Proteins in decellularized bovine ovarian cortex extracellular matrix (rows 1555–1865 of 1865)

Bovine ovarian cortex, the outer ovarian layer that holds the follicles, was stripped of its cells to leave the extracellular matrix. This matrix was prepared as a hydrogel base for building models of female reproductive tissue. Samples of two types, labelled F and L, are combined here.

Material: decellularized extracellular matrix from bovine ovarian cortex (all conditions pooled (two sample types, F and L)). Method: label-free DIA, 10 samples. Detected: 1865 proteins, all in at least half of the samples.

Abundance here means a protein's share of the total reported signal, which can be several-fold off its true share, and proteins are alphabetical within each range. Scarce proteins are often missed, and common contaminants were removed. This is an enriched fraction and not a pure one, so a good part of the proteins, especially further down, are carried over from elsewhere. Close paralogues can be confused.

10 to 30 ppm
{"Gene": "A0A6B9SF33", "Protein name": "Ig lamda chain variable region"}
{"Gene": "ACAD8", "Protein name": "Isobutyryl-CoA dehydrogenase, mitochondrial"}
{"Gene": "ACTR1B", "Protein name": "Beta-centractin"}
{"Gene": "AK2", "Protein name": "Adenylate kinase 2, mitochondrial"}
{"Gene": "ALDH16A1", "Protein name": "Aldehyde dehydrogenase family 16 member A1"}
{"Gene": "ARAP1", "Protein name": "ArfGAP with RhoGAP domain, ankyrin repeat and PH domain 1"}
{"Gene": "ARF1/ARF3", "Protein name": "ADP-ribosylation factor 1"}
{"Gene": "C13H20ORF12", "Protein name": "Double zinc ribbon and ankyrin repeat domains 1"}
{"Gene": "C1QC", "Protein name": "Adiponectin B"}
{"Gene": "CCAR1", "Protein name": "Cell division cycle and apoptosis regulator 1"}
{"Gene": "CDH13", "Protein name": "Cadherin-13"}
{"Gene": "CIP29", "Protein name": "Cytokine induced protein 29 kDa"}
{"Gene": "COMMD8", "Protein name": "COMM domain containing 8"}
{"Gene": "CPNE3", "Protein name": "CPNE3 protein"}
{"Gene": "DAG1", "Protein name": "Dystroglycan 1"}
{"Gene": "DCP1A", "Protein name": "5'-(N(7)-methylguanosine 5'-triphospho)-[mRNA] hydrolase"}
{"Gene": "DGKA", "Protein name": "Diacylglycerol kinase alpha"}
{"Gene": "DNAAF10", "Protein name": "Dynein axonemal assembly factor 10"}
{"Gene": "EIPR1", "Protein name": "EARP and GARP complex-interacting protein 1"}
{"Gene": "EML1", "Protein name": "EMAP like 1"}
{"Gene": "EPS15L1", "Protein name": "Epidermal growth factor receptor pathway substrate 15 like 1"}
{"Gene": "F10", "Protein name": "Coagulation factor X"}
{"Gene": "FBLN7", "Protein name": "Fibulin 7"}
{"Gene": "FDX1", "Protein name": "Adrenodoxin, mitochondrial"}
{"Gene": "FUS", "Protein name": "RNA-binding protein FUS"}
{"Gene": "IFI16", "Protein name": "Uncharacterized protein"}
{"Gene": "IL17D", "Protein name": "Interleukin 17D"}
{"Gene": "KLC4", "Protein name": "Kinesin light chain 4"}
{"Gene": "LGMN", "Protein name": "Legumain"}
{"Gene": "LIMA1", "Protein name": "LIM domain and actin binding 1"}
{"Gene": "LIN7C", "Protein name": "Protein lin-7 homolog C"}
{"Gene": "LMO4", "Protein name": "LIM domain transcription factor LMO4"}
{"Gene": "MED11", "Protein name": "Mediator of RNA polymerase II transcription subunit 11"}
{"Gene": "MEIS1", "Protein name": "Meis homeobox 1"}
{"Gene": "NFIB", "Protein name": "Nuclear factor 1 B-type"}
{"Gene": "NMRAL1", "Protein name": "NmrA-like family domain-containing protein 1"}
{"Gene": "NOP10", "Protein name": "Nucleolar protein 10"}
{"Gene": "NPLOC4", "Protein name": "NPL4 homolog, ubiquitin recognition factor"}
{"Gene": "P4HA1", "Protein name": "Prolyl 4-hydroxylase subunit alpha-1"}
{"Gene": "PAPSS2", "Protein name": "3'-phosphoadenosine 5'-phosphosulfate synthase 2"}
{"Gene": "PDPR", "Protein name": "Pyruvate dehydrogenase phosphatase regulatory subunit, mitochondrial"}
{"Gene": "POLDIP2", "Protein name": "DNA polymerase delta interacting protein 2"}
{"Gene": "PRPF31", "Protein name": "Pre-mRNA-processing factor 31"}
{"Gene": "PRPF4", "Protein name": "U4/U6 small nuclear ribonucleoprotein Prp4"}
{"Gene": "RAB28", "Protein name": "Ras-related protein Rab-28"}
{"Gene": "RAB3GAP1", "Protein name": "Rab3 GTPase-activating protein catalytic subunit"}
{"Gene": "RAP2A", "Protein name": "Ras-related protein Rap-2"}
{"Gene": "RBBP5", "Protein name": "RB binding protein 5, histone lysine methyltransferase complex subunit"}
{"Gene": "RBPMS", "Protein name": "RNA binding protein, mRNA processing factor"}
{"Gene": "RNF31", "Protein name": "RBR-type E3 ubiquitin transferase"}
{"Gene": "SETD7", "Protein name": "[Histone H3]-lysine(4) N-methyltransferase"}
{"Gene": "SNAP29", "Protein name": "Synaptosomal-associated protein 29"}
{"Gene": "SPR", "Protein name": "Sepiapterin reductase"}
{"Gene": "STK25", "Protein name": "Serine/threonine-protein kinase 25"}
{"Gene": "TCAF2", "Protein name": "TRPM8 channel-associated factor 2"}
{"Gene": "TMED7", "Protein name": "TMED7 protein"}
{"Gene": "VAPB", "Protein name": "Vesicle-associated membrane protein-associated protein B"}
{"Gene": "WASF2", "Protein name": "Actin-binding protein WASF2"}
{"Gene": "ZFP36L1", "Protein name": "ZFP36 ring finger protein like 1"}

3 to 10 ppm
{"Gene name": "A0A3Q1MQK1", "Protein": "Uncharacterized protein"}
{"Gene name": "A0A6B9SE14", "Protein": "Ig heavy chain variable region"}
{"Gene name": "ABCE1", "Protein": "ABCE1 protein"}
{"Gene name": "ABCF1", "Protein": "ATP binding cassette subfamily F member 1"}
{"Gene name": "ACAD10", "Protein": "Acyl-CoA dehydrogenase family, member 10"}
{"Gene name": "ACADVL", "Protein": "Very long-chain specific acyl-CoA dehydrogenase, mitochondrial"}
{"Gene name": "ACOT7", "Protein": "Acyl-CoA thioesterase 7"}
{"Gene name": "ADIPOQ", "Protein": "Adiponectin"}
{"Gene name": "AES", "Protein": "AES protein"}
{"Gene name": "AGAP1", "Protein": "ArfGAP with GTPase domain, ankyrin repeat and PH domain 1"}
{"Gene name": "AHNAK2", "Protein": "AHNAK nucleoprotein 2"}
{"Gene name": "AIMP2", "Protein": "Aminoacyl tRNA synthase complex-interacting multifunctional protein 2"}
{"Gene name": "AK1", "Protein": "Adenylate kinase isoenzyme 1"}
{"Gene name": "AP2A2", "Protein": "AP-2 complex subunit alpha-2"}
{"Gene name": "AP3D1", "Protein": "AP-3 complex subunit delta-1"}
{"Gene name": "APRT", "Protein": "Adenine phosphoribosyltransferase"}
{"Gene name": "ARFGAP3", "Protein": "ADP-ribosylation factor GTPase-activating protein 3"}
{"Gene name": "ARHGEF17", "Protein": "Rho guanine nucleotide exchange factor 17"}
{"Gene name": "ARL2", "Protein": "ADP-ribosylation factor-like protein 2"}
{"Gene name": "ATG16L1", "Protein": "Autophagy related 16 like 1"}
{"Gene name": "ATXN10", "Protein": "Ataxin-10"}
{"Gene name": "BCAM", "Protein": "Basal cell adhesion molecule"}
{"Gene name": "BCLAF1", "Protein": "BCL2 associated transcription factor 1"}
{"Gene name": "BIRC2", "Protein": "Baculoviral IAP repeat containing 2"}
{"Gene name": "BLOC1S5", "Protein": "Biogenesis of lysosome-related organelles complex 1 subunit 5"}
{"Gene name": "Bv2", "Protein": "Dynein axonemal heavy chain 9"}
{"Gene name": "BZW1", "Protein": "Basic leucine zipper and W2 domains 1"}
{"Gene name": "CAND2", "Protein": "Cullin associated and neddylation dissociated 2 (putative)"}
{"Gene name": "CAPG", "Protein": "Macrophage-capping protein"}
{"Gene name": "CARM1", "Protein": "Coactivator-associated arginine methyltransferase 1"}
{"Gene name": "CD2AP", "Protein": "CD2 associated protein"}
{"Gene name": "CHCHD3", "Protein": "MICOS complex subunit MIC19"}
{"Gene name": "CHORDC1", "Protein": "Cysteine and histidine-rich domain-containing protein 1"}
{"Gene name": "CISD1", "Protein": "CDGSH iron-sulfur domain-containing protein 1"}
{"Gene name": "CLPP", "Protein": "ATP-dependent Clp protease proteolytic subunit, mitochondrial"}
{"Gene name": "CNOT2", "Protein": "CCR4-NOT transcription complex subunit 2"}
{"Gene name": "COPS2", "Protein": "COP9 signalosome complex subunit 2"}
{"Gene name": "COPZ2", "Protein": "Coatomer subunit zeta"}
{"Gene name": "COQ6", "Protein": "Ubiquinone biosynthesis monooxygenase COQ6, mitochondrial"}
{"Gene name": "CORO1A", "Protein": "Coronin-1A"}
{"Gene name": "CPB2", "Protein": "Carboxypeptidase B2"}
{"Gene name": "CPSF2", "Protein": "Cleavage and polyadenylation specificity factor subunit 2"}
{"Gene name": "CPSF3", "Protein": "Cleavage and polyadenylation specificity factor subunit 3"}
{"Gene name": "CPXM1", "Protein": "CPXM1 protein"}
{"Gene name": "CREG1", "Protein": "Cellular repressor of E1A stimulateds 1"}
{"Gene name": "CTNNBL1", "Protein": "Beta-catenin-like protein 1"}
{"Gene name": "CTPS1", "Protein": "CTP synthase"}
{"Gene name": "CTSS", "Protein": "Cathepsin S"}
{"Gene name": "CWC27", "Protein": "Spliceosome-associated protein CWC27 homolog"}
{"Gene name": "CYFIP1", "Protein": "Cytoplasmic FMR1-interacting protein"}
{"Gene name": "DAZAP1", "Protein": "DAZ associated protein 1"}
{"Gene name": "DDX46", "Protein": "RNA helicase"}
{"Gene name": "DIABLO", "Protein": "Diablo homolog, mitochondrial"}
{"Gene name": "DKC1", "Protein": "DKC1 protein"}
{"Gene name": "DR1", "Protein": "Down-regulator of transcription 1"}
{"Gene name": "DYNC1LI2", "Protein": "Dynein light intermediate chain"}
{"Gene name": "EDC3", "Protein": "Enhancer of mRNA-decapping protein 3"}
{"Gene name": "EDC4", "Protein": "Enhancer of mRNA-decapping protein 4"}
{"Gene name": "EHD3", "Protein": "EH domain containing 3"}
{"Gene name": "EIF3A", "Protein": "Eukaryotic translation initiation factor 3 subunit A"}
{"Gene name": "EIF3C", "Protein": "Eukaryotic translation initiation factor 3 subunit C"}
{"Gene name": "EIF3D", "Protein": "Eukaryotic translation initiation factor 3 subunit D"}
{"Gene name": "EIF4G2", "Protein": "Eukaryotic translation initiation factor 4 gamma 2"}
{"Gene name": "ELP2", "Protein": "Elongator complex protein 2"}
{"Gene name": "ENAH", "Protein": "ENAH actin regulator"}
{"Gene name": "ENDOG", "Protein": "Endonuclease G, mitochondrial"}
{"Gene name": "ENPEP", "Protein": "Glutamyl aminopeptidase"}
{"Gene name": "FAT4", "Protein": "FAT atypical cadherin 4"}
{"Gene name": "FGL2", "Protein": "Fibroleukin"}
{"Gene name": "FKBP5", "Protein": "Peptidylprolyl isomerase"}
{"Gene name": "FLOT2", "Protein": "Flotillin-2"}
{"Gene name": "FNBP1L", "Protein": "Formin-binding protein 1-like"}
{"Gene name": "FOLH1", "Protein": "FOLH1 protein"}
{"Gene name": "FRG1", "Protein": "FSHD region 1"}
{"Gene name": "FRMD8", "Protein": "FRMD8 protein"}
{"Gene name": "G3BP2", "Protein": "G3BP stress granule assembly factor 2"}
{"Gene name": "G3MXB5", "Protein": "Ig-like domain-containing protein"}
{"Gene name": "GART", "Protein": "Trifunctional purine biosynthetic protein adenosine-3"}
{"Gene name": "GATAD2B", "Protein": "GATA zinc finger domain containing 2B"}
{"Gene name": "GATD1", "Protein": "Glutamine amidotransferase-like class 1 domain-containing protein 1"}
{"Gene name": "GDA", "Protein": "Guanine deaminase"}
{"Gene name": "GFUS", "Protein": "GDP-4-keto-6-deoxy-D-mannose-3,5-epimerase-4-reductase"}
{"Gene name": "GMPPA", "Protein": "GDP-mannose pyrophosphorylase A"}
{"Gene name": "GORASP2", "Protein": "Golgi reassembly stacking protein 2"}
{"Gene name": "GPHN", "Protein": "Gephyrin"}
{"Gene name": "GPS1", "Protein": "G protein pathway suppressor 1"}
{"Gene name": "HSPBP1", "Protein": "HSPA (Heat shock 70kDa) binding protein, cytoplasmic cochaperone 1"}
{"Gene name": "HTRA1", "Protein": "Serine protease HTRA1"}
{"Gene name": "IFT27", "Protein": "Intraflagellar transport protein 27 homolog"}
{"Gene name": "IGSF10", "Protein": "Immunoglobulin superfamily member 10"}
{"Gene name": "IKBIP", "Protein": "Inhibitor of nuclear factor kappa-B kinase-interacting protein"}
{"Gene name": "ITIH3", "Protein": "Inter-alpha-trypsin inhibitor heavy chain H3"}
{"Gene name": "ITSN1", "Protein": "Intersectin 1"}
{"Gene name": "JUP", "Protein": "Junction plakoglobin"}
{"Gene name": "KANK3", "Protein": "KN motif and ankyrin repeat domains 3"}
{"Gene name": "KARS1", "Protein": "Lysine--tRNA ligase"}
{"Gene name": "KCTD15", "Protein": "BTB/POZ domain-containing protein KCTD15"}
{"Gene name": "KEAP1", "Protein": "Kelch-like ECH-associated protein 1"}
{"Gene name": "KIF1C", "Protein": "Kinesin family member 1C"}
{"Gene name": "KNG2", "Protein": "Kininogen-2"}
{"Gene name": "KPNA4", "Protein": "Importin subunit alpha"}
{"Gene name": "KPNA6", "Protein": "Importin subunit alpha-7"}
{"Gene name": "LAMB3", "Protein": "Laminin subunit beta 3"}
{"Gene name": "LLGL1", "Protein": "Lethal(2) giant larvae protein homolog 1"}
{"Gene name": "LMAN1", "Protein": "LMAN1 protein"}
{"Gene name": "LOC100125939", "Protein": "Chromosome 18 C16orf70 homolog"}
{"Gene name": "LOC780876", "Protein": "Hypothetical LOC780876"}
{"Gene name": "LOXL3", "Protein": "Lysyl oxidase homolog"}
{"Gene name": "LRRC47", "Protein": "LRRC47 protein"}
{"Gene name": "LTF", "Protein": "Lactotransferrin"}
{"Gene name": "M-RIP", "Protein": "Myosin phosphatase Rho interacting protein"}
{"Gene name": "MAGOHB/MAGOH", "Protein": "Protein mago nashi homolog 2"}
{"Gene name": "MAP2K1", "Protein": "MAP2K1 protein"}
{"Gene name": "MAP4K4", "Protein": "Mitogen-activated protein kinase kinase kinase kinase 4"}
{"Gene name": "MAPRE2", "Protein": "Microtubule-associated protein RP/EB family member 2"}
{"Gene name": "MRPS22", "Protein": "Small ribosomal subunit protein mS22"}
{"Gene name": "MTFR1L", "Protein": "Mitochondrial fission regulator 1-like"}
{"Gene name": "MUSTN1", "Protein": "Musculoskeletal embryonic nuclear protein 1"}
{"Gene name": "MX1", "Protein": "Interferon-induced GTP-binding protein Mx1"}
{"Gene name": "MYZAP", "Protein": "Myocardial zonula adherens protein"}
{"Gene name": "NACA", "Protein": "Nascent polypeptide-associated complex subunit alpha"}
{"Gene name": "NBAS", "Protein": "NBAS subunit of NRZ tethering complex"}
{"Gene name": "NCK2", "Protein": "Cytoplasmic protein"}
{"Gene name": "NDUFA2", "Protein": "NADH dehydrogenase [ubiquinone] 1 alpha subcomplex subunit 2"}
{"Gene name": "NDUFA5", "Protein": "NADH dehydrogenase [ubiquinone] 1 alpha subcomplex subunit 5"}
{"Gene name": "NDUFS6", "Protein": "NADH dehydrogenase [ubiquinone] iron-sulfur protein 6, mitochondrial"}
{"Gene name": "NEFL", "Protein": "Neurofilament light polypeptide"}
{"Gene name": "NEFM", "Protein": "Neurofilament medium polypeptide"}
{"Gene name": "NEK9", "Protein": "NIMA related kinase 9"}
{"Gene name": "NFS1", "Protein": "Cysteine desulfurase, mitochondrial"}
{"Gene name": "NFYB", "Protein": "Nuclear transcription factor Y subunit beta"}
{"Gene name": "NMI", "Protein": "N-myc-interactor"}
{"Gene name": "NNT", "Protein": "NAD(P) transhydrogenase, mitochondrial"}
{"Gene name": "NPEPPS", "Protein": "Aminopeptidase"}
{"Gene name": "NQO1", "Protein": "NAD(P)H quinone dehydrogenase 1"}
{"Gene name": "NSUN2", "Protein": "NOL1/NOP2/Sun domain family member 2"}
{"Gene name": "NUCB2", "Protein": "Nucleobindin 2"}
{"Gene name": "NUDCD2", "Protein": "NudC domain containing 2"}
{"Gene name": "NUP43", "Protein": "NUP43 protein"}
{"Gene name": "NUP88", "Protein": "Nucleoporin 88"}
{"Gene name": "NUP93", "Protein": "Nuclear pore complex protein Nup93"}
{"Gene name": "PALM2", "Protein": "Paralemmin 2"}
{"Gene name": "PAPSS1", "Protein": "3'-phosphoadenosine 5'-phosphosulfate synthase 1"}
{"Gene name": "PCCA", "Protein": "Propanoyl-CoA:carbon dioxide ligase subunit alpha"}
{"Gene name": "PCDH7", "Protein": "Protocadherin 7"}
{"Gene name": "PCYOX1", "Protein": "Prenylcysteine oxidase 1"}
{"Gene name": "PDAP1", "Protein": "PDGFA associated protein 1"}
{"Gene name": "PDGFRB", "Protein": "Platelet-derived growth factor receptor beta"}
{"Gene name": "PGPEP1", "Protein": "Pyroglutamyl-peptidase I"}
{"Gene name": "PGR", "Protein": "Progesterone receptor"}
{"Gene name": "PHF5A", "Protein": "PHD finger protein 5A"}
{"Gene name": "PHYH", "Protein": "Phytanoyl-CoA dioxygenase, peroxisomal"}
{"Gene name": "PITPNC1", "Protein": "Uncharacterized protein"}
{"Gene name": "PNN", "Protein": "Pinin"}
{"Gene name": "PNPO", "Protein": "Pyridoxine-5'-phosphate oxidase"}
{"Gene name": "POLR2F", "Protein": "DNA-directed RNA polymerases I, II, and III subunit RPABC2"}
{"Gene name": "PON1", "Protein": "Paraoxonase"}
{"Gene name": "POSTN", "Protein": "Periostin"}
{"Gene name": "PPM1B", "Protein": "Protein phosphatase 1B"}
{"Gene name": "PPM1F", "Protein": "Protein phosphatase, Mg2+/Mn2+ dependent 1F"}
{"Gene name": "PRMT5", "Protein": "Protein arginine N-methyltransferase 5"}
{"Gene name": "PRPF8", "Protein": "PRPF8 protein"}
{"Gene name": "PRPSAP1", "Protein": "Phosphoribosyl pyrophosphate synthase-associated protein 1"}
{"Gene name": "PSMB10", "Protein": "Proteasome subunit beta type-10"}
{"Gene name": "PSMD1", "Protein": "26S proteasome non-ATPase regulatory subunit 1"}
{"Gene name": "PSME2", "Protein": "Proteasome activator complex subunit 2"}
{"Gene name": "PSMF1", "Protein": "Proteasome inhibitor PI31 subunit"}
{"Gene name": "PTGR1", "Protein": "Prostaglandin reductase 1"}
{"Gene name": "PTK2", "Protein": "Non-specific protein-tyrosine kinase"}
{"Gene name": "PTPN11", "Protein": "Tyrosine-protein phosphatase non-receptor type"}
{"Gene name": "Q32KM2", "Protein": "Protein C10"}
{"Gene name": "QARS1", "Protein": "Glutamine--tRNA ligase"}
{"Gene name": "RAB5B", "Protein": "RAB5B, member RAS onco family"}
{"Gene name": "RAB6A", "Protein": "RAB6A, member RAS onco family"}
{"Gene name": "RABEP1", "Protein": "Rabaptin, RAB GTPase binding effector protein 1"}
{"Gene name": "RARS1", "Protein": "Arginine--tRNA ligase, cytoplasmic"}
{"Gene name": "RBM12", "Protein": "RNA binding motif protein 12"}
{"Gene name": "RBM45", "Protein": "RBM45 protein"}
{"Gene name": "RBM4B", "Protein": "RNA binding motif protein 4B"}
{"Gene name": "RBM8A", "Protein": "RNA-binding protein 8A"}
{"Gene name": "RFLNB", "Protein": "Refilin B"}
{"Gene name": "RHEB", "Protein": "GTP-binding protein Rheb"}
{"Gene name": "RNF40", "Protein": "E3 ubiquitin protein ligase"}
{"Gene name": "ROCK2", "Protein": "Rho-associated protein kinase 2"}
{"Gene name": "RPL13A", "Protein": "Large ribosomal subunit protein uL13"}
{"Gene name": "RPL18A", "Protein": "Large ribosomal subunit protein eL20"}
{"Gene name": "RPS4", "Protein": "Small ribosomal subunit protein eS4"}
{"Gene name": "RPS6KA3", "Protein": "Ribosomal protein S6 kinase"}
{"Gene name": "RSBN1", "Protein": "Round spermatid basic protein 1"}
{"Gene name": "RSF1", "Protein": "Remodeling and spacing factor 1"}
{"Gene name": "S100A14", "Protein": "Protein S100-A14"}
{"Gene name": "SAA4", "Protein": "Serum amyloid A-4 protein"}
{"Gene name": "SAE1", "Protein": "SUMO-activating enzyme subunit 1"}
{"Gene name": "SARDH", "Protein": "Sarcosine dehydrogenase"}
{"Gene name": "SARS2", "Protein": "Serine--tRNA ligase, mitochondrial"}
{"Gene name": "SCFD1", "Protein": "Sec1 family domain containing 1"}
{"Gene name": "SCIN", "Protein": "Scinderin"}
{"Gene name": "SCLY", "Protein": "Selenocysteine lyase"}
{"Gene name": "SEC16A", "Protein": "Protein transport protein sec16"}
{"Gene name": "SEC24D", "Protein": "SEC24 homolog D, COPII coat complex component"}
{"Gene name": "SELENOO", "Protein": "Selenoprotein O"}
{"Gene name": "SFXN1", "Protein": "Sideroflexin-1"}
{"Gene name": "SHARPIN", "Protein": "Sharpin"}
{"Gene name": "SKIV2L", "Protein": "Ski2 like RNA helicase"}
{"Gene name": "SLC9A3R2", "Protein": "Na(+)/H(+) exchange regulatory cofactor NHE-RF"}
{"Gene name": "SMCHD1", "Protein": "Structural maintenance of chromosomes flexible hinge domain containing 1"}
{"Gene name": "SMN1", "Protein": "Survival motor neuron protein"}
{"Gene name": "SNAPIN", "Protein": "SNARE-associated protein Snapin"}
{"Gene name": "SNX18", "Protein": "Sorting nexin"}
{"Gene name": "SNX27", "Protein": "Sorting nexin-27"}
{"Gene name": "SRP54", "Protein": "Signal recognition particle subunit SRP54"}
{"Gene name": "SRSF4", "Protein": "SFRS4 protein"}
{"Gene name": "SSB", "Protein": "Lupus La protein homolog"}
{"Gene name": "SSBP3", "Protein": "Single stranded DNA binding protein 3"}
{"Gene name": "STK3", "Protein": "Non-specific serine/threonine protein kinase"}
{"Gene name": "STT3A", "Protein": "Dolichyl-diphosphooligosaccharide--protein glycosyltransferase subunit STT3A"}
{"Gene name": "SUOX", "Protein": "Sulfite oxidase"}
{"Gene name": "SVEP1", "Protein": "Sushi, von Willebrand factor type A, EGF and pentraxin domain containing 1"}
{"Gene name": "SVIL", "Protein": "Supervillin"}
{"Gene name": "TACC1", "Protein": "Transforming acidic coiled-coil containing protein 1"}
{"Gene name": "TAP1", "Protein": "TAP1 protein"}
{"Gene name": "TBCC", "Protein": "Tubulin-specific chaperone C"}
{"Gene name": "TCEB2", "Protein": "Elongin B"}
{"Gene name": "TCERG1", "Protein": "Transcription elongation regulator 1"}
{"Gene name": "TLE3", "Protein": "TLE family member 3, transcriptional corepressor"}
{"Gene name": "TNPO1", "Protein": "Transportin-1"}
{"Gene name": "TOM1L2", "Protein": "Target of myb1 like 2 membrane trafficking protein"}
{"Gene name": "TOMM70", "Protein": "Translocase of outer mitochondrial membrane 70"}
{"Gene name": "TPI1", "Protein": "Triosephosphate isomerase"}
{"Gene name": "TRAPPC3", "Protein": "Trafficking protein particle complex subunit"}
{"Gene name": "TRIM5", "Protein": "TRIM"}
{"Gene name": "TSG101", "Protein": "TSG101 protein"}
{"Gene name": "TUBB3", "Protein": "Tubulin beta-3 chain"}
{"Gene name": "TWF1", "Protein": "Twinfilin-1"}
{"Gene name": "TXLNG", "Protein": "Taxilin gamma"}
{"Gene name": "UBE2N", "Protein": "Ubiquitin-conjugating enzyme E2 N"}
{"Gene name": "UGGT1", "Protein": "UDP-glucose glycoprotein glucosyltransferase 1"}
{"Gene name": "VAT1L", "Protein": "Vesicle amine transport 1 like"}
{"Gene name": "VPS16", "Protein": "Vacuolar protein sorting-associated protein 16 homolog"}
{"Gene name": "VPS37C", "Protein": "VPS37C subunit of ESCRT-I"}
{"Gene name": "VTA1", "Protein": "Vacuolar protein sorting-associated protein VTA1 homolog"}
{"Gene name": "VWF", "Protein": "von Willebrand factor"}
{"Gene name": "WDR18", "Protein": "WD repeat-containing protein 18"}
{"Gene name": "WDR26", "Protein": "WD repeat domain 26"}
{"Gene name": "WDR54", "Protein": "WD repeat domain 54"}
{"Gene name": "WDR91", "Protein": "WD repeat-containing protein 91"}
{"Gene name": "WNK1", "Protein": "Non-specific serine/threonine protein kinase"}
{"Gene name": "WNT4", "Protein": "Protein Wnt"}
{"Gene name": "XRCC5", "Protein": "X-ray repair cross complementing 5"}
{"Gene name": "XRN2", "Protein": "5'-3' exoribonuclease"}

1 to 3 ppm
{"Gene": "EHBP1L1", "Protein name": "EH domain binding protein 1 like 1"}
{"Gene": "USP9X", "Protein name": "Ubiquitinyl hydrolase 1"}